**Danio rerio nup214, Nucleoporin 214**

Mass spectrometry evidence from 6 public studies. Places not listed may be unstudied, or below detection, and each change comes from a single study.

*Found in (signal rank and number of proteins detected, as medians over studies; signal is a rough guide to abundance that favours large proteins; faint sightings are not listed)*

• sperm | no. 1400 of 4700 (1 study)
• embryo | no. 2000 of 7700 (1 study)
• larva | no. 2900 of 6000 (1 study)
• larval trunk | no. 3000 of 5700 (1 study)
• atrium | no. 3000 of 5300 (1 study)
• liver | no. 3300 of 5200 (1 study)
• ventricle | no. 3300 of 5000 (1 study)